Streptomyces coelicolor NADH-quinone oxidoreductase subunit G (nuoG)

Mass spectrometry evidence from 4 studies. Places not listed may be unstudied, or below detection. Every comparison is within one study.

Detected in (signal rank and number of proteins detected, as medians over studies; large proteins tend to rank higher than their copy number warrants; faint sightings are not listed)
cultured cells | no. 180 of 2000 (3 studies, 97 to 320)

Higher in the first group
65 h vs 33 h after inoculation (after vs before phosphate depletion) [mycelium of Streptomyces coelicolor M1152 from batch fermentations]: 3.9× (n=3)
atrA overexpression vs empty vector, both in scbA deletion strain, 27 h [Streptomyces coelicolor A3(2) scbA deletion strains grown on solid 79NG medium]: 1.7× (n=3)

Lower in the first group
strain 2H1A vs wild type [Streptomyces coelicolor colonies grown on SFM agar]: 1.5× (n=3)
strain 2H1I vs wild type [Streptomyces coelicolor colonies grown on SFM agar]: 2.8× (n=3)
strain 8H1B vs wild type [Streptomyces coelicolor colonies grown on SFM agar]: 1.6× (n=3)
strain 9H1A vs wild type [Streptomyces coelicolor colonies grown on SFM agar]: 2.6× (n=3)
strain 9H1B vs wild type [Streptomyces coelicolor colonies grown on SFM agar]: 1.6× (n=3)